== GDH3, Glycine cleavage system H protein 3, mitochondrial, Arabidopsis thaliana [Q9LQL0] ==

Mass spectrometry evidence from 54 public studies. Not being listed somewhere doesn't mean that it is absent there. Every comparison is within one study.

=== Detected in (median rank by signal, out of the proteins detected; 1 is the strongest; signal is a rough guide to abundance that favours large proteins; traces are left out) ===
- whole plant — no. 75 of 4900 (3 studies, 67 to 710)
- rosette — no. 290 of 3100 (4 studies, 140 to 380)
- seedling — no. 410 of 4100 (14 studies, middle half 210 to 610)
- leaf — no. 340 of 2300 (14 studies, middle half 150 to 490)
- shoot — no. 640 of 4100 (6 studies, 80 to 1200)
- dry seed — no. 550 of 2800 (1 study)
- leaf epidermis — no. 660 of 3700 (1 study)
- seedling (Arabidopsis thaliana with Actinacidiphila cocklensis) — no. 560 of 2400 (1 study)
- seedling (Arabidopsis thaliana with Actinacidiphila bryophytorum) — no. 640 of 2400 (1 study)
- leaf epidermis (Arabidopsis thaliana with Fusarium graminearum) — no. 1400 of 3600 (1 study)

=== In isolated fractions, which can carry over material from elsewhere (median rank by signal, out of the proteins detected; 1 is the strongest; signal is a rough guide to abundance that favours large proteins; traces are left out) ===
- leaf apoplast, apoplastic fluid (Arabidopsis thaliana with Albugo laibachii) — no. 48 of 2000 (1 study)
- leaf apoplast, apoplastic fluid (Arabidopsis thaliana with Albugo candida) — no. 90 of 2000 (1 study)
- leaf, membranes — no. 170 of 2600 (1 study)
- leaf apoplast, apoplastic fluid — no. 130 of 1400 (2 studies, 48 to 220)
- chloroplasts — no. 250 of 3700 (1 study)
- leaf, thylakoid membranes — no. 150 of 1100 (2 studies, 88 to 220)
- shoot, thylakoids — no. 250 of 2600 (1 study)
- rosette, apoplast — no. 160 of 780 (1 study)
- seedling, heat-stable proteome — no. 140 of 650 (1 study)
- leaf, apoplastic fluid — no. 260 of 1300 (1 study)
- hypocotyl, cytosol — no. 780 of 2900 (1 study)

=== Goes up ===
- seeds of Arabidopsis thaliana Col-0; 72 h vs 48 h after imbibition: 16x (n=3)
- whole seedlings of Arabidopsis thaliana Col-0 grown 3 days in the dark; 24 h white light vs 0 h (etiolated): 2x (n=3)
- whole seedlings of Arabidopsis thaliana Col-0 grown 3 days in the dark; 48 h white light vs 0 h (etiolated): 2.6x (n=3)
- whole seedlings of Arabidopsis thaliana Col-0 grown 3 days in the dark; 72 h white light vs 0 h (etiolated): 3.3x (n=3)
- whole seedlings of Arabidopsis thaliana Col-0 grown 3 days in the dark; 96 h white light vs 0 h (etiolated): 3.2x (n=3)
- Arabidopsis thaliana Col-0 plants; carbon starvation vs control with carbon: 1.5x (n=4)

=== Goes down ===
- apoplastic cell wall-associated proteins extracted with CaCl2 from rosettes of Arabidopsis thaliana accession Col-0; cold acclimation vs non-acclimated: 1.8x (n=4)
- 3-day-old Arabidopsis thaliana seedlings; bpg2 mutant with heterozygous uS10c deletion vs wild type: 1.9x (n=3)
- seedlings of Arabidopsis thaliana Col-0; 150 mM NaCl for 2 days vs untreated, in Col-0: 1.7x (n=3)
- whole Arabidopsis thaliana plants; var1-1 mutant vs wild type, under cold stress at 12 °C: 3.8x (n=3)
- Arabidopsis thaliana plants; nitrogen starvation vs control with nitrogen, in atg5 knockout: 1.7x (n=4)

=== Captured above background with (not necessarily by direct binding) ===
- mitochondria from flower buds of Arabidopsis thaliana expressing the IMTACT construct; IMTACT affinity-purified vs crude mitochondrial fraction, flower buds: 2.2x (n=4)
- streptavidin pull-downs of mitochondria from Arabidopsis thaliana root cell cultures; MTF BirA mitochondrial pull-down vs wild-type control pull-down: 5.3x (n=3)
- mRACE affinity purifications from Arabidopsis thaliana root cultures; mRACE pull-down of MTF-labelled mitochondria vs wild-type negative control, root cultures: 6.3x (n=3)
- mRACE affinity purifications from seedlings of Arabidopsis thaliana; mRACE pull-down of MTF-labelled mitochondria vs wild-type negative control, seedlings: 2x (n=4)